# Protein content of wild-type fission yeast whole-cell lysate grown for RNA interactome capture (rows 1–212 of 2337)

Wild-type Schizosaccharomyces pombe cells were cultured in minimal glucose medium with limited uracil, labelled with 4-thiouracil and UV-crosslinked before lysis. The total protein content of the lysate was measured as a reference for protein abundance alongside poly(A)+ RNA interactome capture.

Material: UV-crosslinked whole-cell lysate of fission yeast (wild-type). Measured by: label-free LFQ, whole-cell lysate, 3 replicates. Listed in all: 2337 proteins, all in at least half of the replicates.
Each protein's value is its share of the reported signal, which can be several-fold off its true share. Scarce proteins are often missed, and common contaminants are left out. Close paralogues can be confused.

| Rank | Gene | Protein name | Abundance (%) |
| --- | --- | --- | --- |
| 1 | met26 | Probable 5-methyltetrahydropteroyltriglutamate--homocysteine methyltransferase | 5 |
| 2 | tdh1 | Glyceraldehyde-3-phosphate dehydrogenase 1 | 4.4 |
| 3 | eno101 | Enolase 1-1 | 3 |
| 4 | pdc101 | Probable pyruvate decarboxylase Pdc101 | 2.7 |
| 5 | pgk1 | Phosphoglycerate kinase | 2.6 |
| 6 | fba1 | Fructose-bisphosphate aldolase | 1.9 |
| 7 | gpm1 | Phosphoglycerate mutase | 1.8 |
| 8 | ssa2 | Probable heat shock protein ssa2 | 1.7 |
| 9 | SPAC24C9.12c | Probable serine hydroxymethyltransferase, cytosolic | 1.6 |
| 10 | sam1 | S-adenosylmethionine synthase | 1.6 |
| 11 | pi047 | Adenosylhomocysteinase | 1.6 |
| 12 | tpi1 | Triosephosphate isomerase | 1.6 |
| 13 | tef103/tef102 | Elongation factor 1-alpha-B/C | 1.4 |
| 14 | pyk1 | Pyruvate kinase | 1.2 |
| 15 | SPAC11D3.15 | Uncharacterized protein C11D3.15 | 1.1 |
| 16 | act1 | Actin | 1 |
| 17 | adh1 | Alcohol dehydrogenase | 0.99 |
| 18 | urg1 | Uracil-regulated protein 1 | 0.92 |
| 19 | SPBC2G5.05 | Probable transketolase | 0.88 |
| 20 | tpx1 | Peroxiredoxin tpx1 | 0.87 |
| 21 | pma1 | Plasma membrane ATPase 1 | 0.86 |
| 22 | swo1 | Heat shock protein 90 homolog | 0.81 |
| 23 | sks2 | Ribosome-associated molecular chaperone sks2 | 0.77 |
| 24 | aat2 | Aspartate aminotransferase, cytoplasmic | 0.74 |
| 25 | SPBC660.16 | 6-phosphogluconate dehydrogenase, decarboxylating | 0.72 |
| 26 | eft201 | Elongation factor 2 | 0.71 |
| 27 | gdh1 | NADP-specific glutamate dehydrogenase | 0.69 |
| 28 | SPAC2E11.10 | Putative 2-hydroxyacid dehydrogenase UNK4.10 | 0.65 |
| 29 | SPCC364.07 | Putative D-3-phosphoglycerate dehydrogenase | 0.64 |
| 30 | pgi1 | Glucose-6-phosphate isomerase | 0.62 |
| 31 | tef3 | Elongation factor 3 | 0.61 |
| 32 | urg2 | Putative uracil phosphoribosyltransferase urg2 | 0.61 |
| 33 | cpc2 | Small ribosomal subunit protein RACK1 | 0.55 |
| 34 | rad24 | Checkpoint signal transducer rad24 | 0.55 |
| 35 | mae2 | NAD-dependent malic enzyme | 0.53 |
| 36 | nmt1 | 4-amino-5-hydroxymethyl-2-methylpyrimidine phosphate synthase | 0.52 |
| 37 | ppa1 | Inorganic pyrophosphatase | 0.51 |
| 38 | hsp60 | Heat shock protein 60, mitochondrial | 0.48 |
| 39 | SPAC9E9.09c | Putative aldehyde dehydrogenase-like protein C9E9.09c | 0.47 |
| 40 | met17 | Homocysteine synthase | 0.44 |
| 41 | SPAC25B8.12c | Uncharacterized hydrolase C25B8.12c | 0.44 |
| 42 | pmp20 | Peroxisomal membrane associated protein 20 | 0.44 |
| 43 | ilv5 | Probable ketol-acid reductoisomerase, mitochondrial | 0.43 |
| 44 | xan1 | Alpha-ketoglutarate-dependent xanthine dioxygenase xan1 | 0.43 |
| 45 | ssc1 | Iron-sulfur cluster biogenesis chaperone, mitochondrial | 0.39 |
| 46 | hxk2 | Hexokinase-2 | 0.39 |
| 47 | SPBC24C6.04 | Probable delta-1-pyrroline-5-carboxylate dehydrogenase | 0.38 |
| 48 | ppi1 | Peptidyl-prolyl cis-trans isomerase | 0.38 |
| 49 | SPAC521.03 | NADP-dependent 3-hydroxy acid dehydrogenase | 0.37 |
| 50 | pss1 | Heat shock protein homolog pss1 | 0.37 |
| 51 | pfk1 | ATP-dependent 6-phosphofructokinase | 0.37 |
| 52 | tif1 | ATP-dependent RNA helicase eIF4A | 0.37 |
| 53 | lys4 | Homocitrate synthase, mitochondrial | 0.36 |
| 54 | lys9 | Saccharopine dehydrogenase [NADP(+), L-glutamate-forming] | 0.35 |
| 55 | tal1 | Transaldolase | 0.35 |
| 56 | sua1 | Sulfate adenylyltransferase | 0.35 |
| 57 | vip1 | Protein vip1 | 0.34 |
| 58 | adh4 | Alcohol dehydrogenase 4 | 0.34 |
| 59 | tef5 | Elongation factor 1-beta | 0.33 |
| 60 | atp2 | ATP synthase subunit beta, mitochondrial | 0.33 |
| 61 | ade10 | Bifunctional purine biosynthesis protein ade10 | 0.32 |
| 62 | gpd1 | Glycerol-3-phosphate dehydrogenase [NAD(+)] 1 | 0.31 |
| 63 | pil1 | Probable sphingolipid long chain base-responsive protein pil1 | 0.31 |
| 64 | rps1201 | Small ribosomal subunit protein eS12A | 0.31 |
| 65 | rps002 | Small ribosomal subunit protein uS2B | 0.3 |
| 66 | asn1 | Probable asparagine synthetase [glutamine-hydrolyzing] | 0.29 |
| 67 | mmf2 | Protein mmf2, mitochondrial | 0.27 |
| 68 | SPAC26F1.07 | Uncharacterized oxidoreductase C26F1.07 | 0.25 |
| 69 | ubi5/ubi3/uep1/… | Ubiquitin-ribosomal protein eS31B fusion protein | 0.25 |
| 70 | tif51a | Eukaryotic translation initiation factor 5A-1 | 0.25 |
| 71 | urg3 | Protein urg3 | 0.25 |
| 72 | rps1802/rps1801 | Small ribosomal subunit protein uS13B | 0.25 |
| 73 | pab1 | Polyadenylate-binding protein, cytoplasmic and nuclear | 0.25 |
| 74 | rps3 | Small ribosomal subunit protein uS3 | 0.24 |
| 75 | zwf1 | Glucose-6-phosphate 1-dehydrogenase | 0.23 |
| 76 | egd2 | Nascent polypeptide-associated complex subunit alpha | 0.23 |
| 77 | fas2 | Fatty acid synthase subunit alpha | 0.23 |
| 78 | atp1 | ATP synthase subunit alpha, mitochondrial | 0.23 |
| 79 | mmf1 | Protein mmf1, mitochondrial | 0.23 |
| 80 | bip1 | Endoplasmic reticulum chaperone BiP | 0.23 |
| 81 | SPBC12C2.07c | Spermidine synthase | 0.23 |
| 82 | pho1 | Acid phosphatase | 0.22 |
| 83 | arg12 | Argininosuccinate synthase | 0.22 |
| 84 | rpl501/rpl502 | Large ribosomal subunit protein uL18A | 0.21 |
| 85 | gln1 | Glutamine synthetase | 0.21 |
| 86 | plb1 | Lysophospholipase 1 | 0.21 |
| 87 | pyr1 | Pyruvate carboxylase | 0.2 |
| 88 | yakc | Aldo-keto reductase yakc [NADP(+)] | 0.2 |
| 89 | gcv2 | Putative glycine dehydrogenase (decarboxylating), mitochondrial | 0.2 |
| 90 | idp1 | Probable isocitrate dehydrogenase [NADP], mitochondrial | 0.19 |
| 91 | krs1 | Lysine--tRNA ligase, cytoplasmic | 0.19 |
| 92 | rps102 | Small ribosomal subunit protein eS1B | 0.19 |
| 93 | snz1 | Probable pyridoxal 5'-phosphate synthase subunit PDX1 | 0.19 |
| 94 | cdc48 | Cell division cycle protein 48 | 0.19 |
| 95 | hmt2 | Sulfide:quinone oxidoreductase, mitochondrial | 0.19 |
| 96 | hxk1 | Hexokinase-1 | 0.18 |
| 97 | but2 | Uba3-binding protein but2 | 0.18 |
| 98 | SPBC839.16 | C-1-tetrahydrofolate synthase, cytoplasmic | 0.18 |
| 99 | rpl402 | Large ribosomal subunit protein uL4A | 0.18 |
| 100 | fas1 | Fatty acid synthase subunit beta | 0.18 |
| 101 | sry1 | Serine racemase | 0.18 |
| 102 | p23fy | Translationally-controlled tumor protein homolog | 0.17 |
| 103 | gua1 | Inosine-5'-monophosphate dehydrogenase | 0.17 |
| 104 | trx1 | Thioredoxin-1 | 0.17 |
| 105 | SPAC24C9.06c | Aconitate hydratase, mitochondrial | 0.17 |
| 106 | SPCC1223.09 | Uricase | 0.17 |
| 107 | arg1 | Probable acetylornithine aminotransferase, mitochondrial | 0.17 |
| 108 | SPAC1039.02 | Uncharacterized protein C1039.02 | 0.17 |
| 109 | rpl701 | Large ribosomal subunit protein uL30C | 0.17 |
| 110 | car2 | Ornithine aminotransferase car2 | 0.16 |
| 111 | arg4 | Carbamoyl phosphate synthase arginine-specific large chain, mitochondrial | 0.16 |
| 112 | cal1 | Calnexin homolog | 0.16 |
| 113 | hom2 | Aspartate-semialdehyde dehydrogenase | 0.16 |
| 114 | adk1 | Adenylate kinase | 0.16 |
| 115 | erg10 | Acetyl-CoA acetyltransferase | 0.16 |
| 116 | grx1 | Glutaredoxin-1 | 0.16 |
| 117 | aro4 | Phospho-2-dehydro-3-deoxyheptonate aldolase, tyrosine-inhibited | 0.15 |
| 118 | SPAC1F5.02 | Putative protein disulfide-isomerase C1F5.02 | 0.15 |
| 119 | pmm1 | Phosphomannomutase | 0.15 |
| 120 | rad25 | Checkpoint signal transducer rad25 | 0.15 |
| 121 | sod1 | Superoxide dismutase [Cu-Zn] | 0.14 |
| 122 | SPAC5H10.01 | Putative hydro-lyase C5H10.01 | 0.14 |
| 123 | rpl101 | Large ribosomal subunit protein uL1B | 0.14 |
| 124 | SPAC1348.06c/SPBPB2B2.15/SPAC977.05c | VEL1-related protein SPBC1348.06c | 0.14 |
| 125 | nrs1 | Probable asparagine--tRNA ligase, cytoplasmic | 0.13 |
| 126 | gcv1 | Probable aminomethyltransferase, mitochondrial | 0.13 |
| 127 | rpl1202/rpl1201 | Large ribosomal subunit protein uL11B | 0.13 |
| 128 | sir1 | Sulfite reductase [NADPH] subunit beta | 0.13 |
| 129 | hcs1 | Hydroxymethylglutaryl-CoA synthase | 0.13 |
| 130 | thrc | Threonine synthase | 0.13 |
| 131 | oga1 | Ribosome-associated protein oga1 | 0.13 |
| 132 | SPAC1F12.07 | Putative phosphoserine aminotransferase | 0.13 |
| 133 | vma1 | V-type proton ATPase catalytic subunit A | 0.13 |
| 134 | SPAC11D3.14c | Uncharacterized protein C11D3.14c | 0.13 |
| 135 | fim1 | Fimbrin | 0.13 |
| 136 | rps20 | Small ribosomal subunit protein uS10 | 0.13 |
| 137 | obr1 | P25 protein | 0.13 |
| 138 | fmo1 | Thiol-specific monooxygenase | 0.13 |
| 139 | SPAC29A4.15 | Serine--tRNA ligase, cytoplasmic | 0.13 |
| 140 | rps502 | Small ribosomal subunit protein uS7B | 0.13 |
| 141 | rpp0 | Large ribosomal subunit protein uL10 | 0.12 |
| 142 | htb1 | Histone H2B-alpha | 0.12 |
| 143 | rps7 | Small ribosomal subunit protein eS7 | 0.12 |
| 144 | SPAC56E4.03 | Aromatic amino acid aminotransferase C56E4.03 | 0.12 |
| 145 | vas2 | Valine--tRNA ligase | 0.12 |
| 146 | lys12 | Homoisocitrate dehydrogenase | 0.12 |
| 147 | dld1 | Dihydrolipoyl dehydrogenase, mitochondrial | 0.12 |
| 148 | eca39 | Branched-chain-amino-acid aminotransferase, mitochondrial | 0.12 |
| 149 | ado1 | Adenosine kinase | 0.11 |
| 150 | trr1 | Thioredoxin reductase | 0.11 |
| 151 | SPAC17G8.06c | Dihydroxy-acid dehydratase, mitochondrial | 0.11 |
| 152 | gua2 | GMP synthase [glutamine-hydrolyzing] | 0.11 |
| 153 | cof1 | Cofilin | 0.11 |
| 154 | dps1 | Aspartate--tRNA ligase, cytoplasmic | 0.11 |
| 155 | irs1 | Isoleucine--tRNA ligase, cytoplasmic | 0.11 |
| 156 | SPAC25G10.08 | Eukaryotic translation initiation factor 3 subunit B | 0.11 |
| 157 | hom6 | Homoserine dehydrogenase | 0.11 |
| 158 | ade2 | Adenylosuccinate synthetase | 0.11 |
| 159 | uap56 | ATP-dependent RNA helicase uap56 | 0.11 |
| 160 | arg11 | Protein arg11, mitochondrial | 0.1 |
| 161 | SPBC1703.07 | Probable ATP-citrate synthase subunit 1 | 0.1 |
| 162 | SPAC5H10.03 | Probable phosphatase SPAC5H10.03 | 0.1 |
| 163 | dug1 | Cys-Gly metallodipeptidase dug1 | 0.1 |
| 164 | ptr3 | Ubiquitin-activating enzyme E1 1 | 0.1 |
| 165 | sti1 | Heat shock protein sti1 homolog | 0.1 |
| 166 | nda3 | Tubulin beta chain | 0.1 |
| 167 | cyp4 | Peptidyl-prolyl cis-trans isomerase B | 0.096 |
| 168 | rps402 | Small ribosomal subunit protein eS4B | 0.096 |
| 169 | rpl8 | Large ribosomal subunit protein eL8 | 0.096 |
| 170 | lrs1 | Putative leucine--tRNA ligase, cytoplasmic | 0.095 |
| 171 | pho2 | 4-nitrophenylphosphatase | 0.094 |
| 172 | trp2 | Tryptophan synthase | 0.094 |
| 173 | SPAC458.02c | Uncharacterized protein C458.02c | 0.094 |
| 174 | SPAC22A12.16 | Probable ATP-citrate synthase subunit 2 | 0.091 |
| 175 | qcr1 | Probable mitochondrial-processing peptidase subunit beta | 0.091 |
| 176 | ade8 | Adenylosuccinate lyase | 0.091 |
| 177 | SPCC364.06 | Putative nucleosome assembly protein C364.06 | 0.09 |
| 178 | rps2 | Small ribosomal subunit protein uS5 | 0.087 |
| 179 | SPAC27E2.03c | Obg-like ATPase 1 | 0.087 |
| 180 | grs1 | Putative glycine--tRNA ligase | 0.086 |
| 181 | cdc8 | Tropomyosin | 0.085 |
| 182 | rpl13 | Large ribosomal subunit protein eL13 | 0.085 |
| 183 | lat1 | Dihydrolipoyllysine-residue acetyltransferase component of pyruvate dehydrogenase complex, mitochondrial | 0.083 |
| 184 | pda1 | Pyruvate dehydrogenase E1 component subunit alpha, mitochondrial | 0.081 |
| 185 | rpl44 | Large ribosomal subunit protein eL28 | 0.081 |
| 186 | rps1102/rps1101 | Small ribosomal subunit protein uS17B | 0.081 |
| 187 | leu2 | 3-isopropylmalate dehydratase | 0.081 |
| 188 | gpd3 | Glyceraldehyde-3-phosphate dehydrogenase 2 | 0.081 |
| 189 | sap1 | Switch-activating protein 1 | 0.08 |
| 190 | SPBC1539.06 | Putative acyl-CoA-binding protein | 0.08 |
| 191 | prs1 | Putative proline--tRNA ligase C19C7.06 | 0.08 |
| 192 | rpl35 | Large ribosomal subunit protein uL29 | 0.079 |
| 193 | sec31 | Protein transport protein sec31 | 0.078 |
| 194 | btf3 | Nascent polypeptide-associated complex subunit beta | 0.077 |
| 195 | lys1 | L-2-aminoadipate reductase | 0.077 |
| 196 | aru1 | Arginase | 0.077 |
| 197 | his1 | ATP phosphoribosyltransferase | 0.076 |
| 198 | vma2 | V-type proton ATPase subunit B | 0.076 |
| 199 | lys3 | Saccharopine dehydrogenase [NAD(+), L-lysine-forming] | 0.076 |
| 200 | bfr1 | Brefeldin A resistance protein | 0.075 |
| 201 | dak1 | Dihydroxyacetone kinase 1 | 0.075 |
| 202 | arf1 | ADP-ribosylation factor 1 | 0.075 |
| 203 | rpl2802 | Large ribosomal subunit protein uL15A | 0.075 |
| 204 | erg6 | Sterol 24-C-methyltransferase erg6 | 0.074 |
| 205 | cct2 | Probable T-complex protein 1 subunit beta | 0.074 |
| 206 | SPCC191.02c | Probable acetyl-coenzyme A synthetase | 0.074 |
| 207 | cut6 | Acetyl-CoA carboxylase | 0.073 |
| 208 | plr1 | Pyridoxal reductase | 0.073 |
| 209 | rps1701 | Small ribosomal subunit protein eS17A | 0.072 |
| 210 | rps001 | Small ribosomal subunit protein uS2A | 0.072 |
| 211 | cct7 | Probable T-complex protein 1 subunit eta | 0.072 |
| 212 | MDH1 | Malate dehydrogenase, mitochondrial | 0.072 |

The methionine synthase met26 heads the list, followed by glycolysis and fermentation enzymes (GAPDH, enolase, pyruvate decarboxylase, phosphoglycerate kinase, aldolase), further methionine-cycle enzymes, elongation factors, actin and heat shock proteins. The uracil-inducible urg1 and urg2 are also prominent, in line with the uracil supplied in the medium.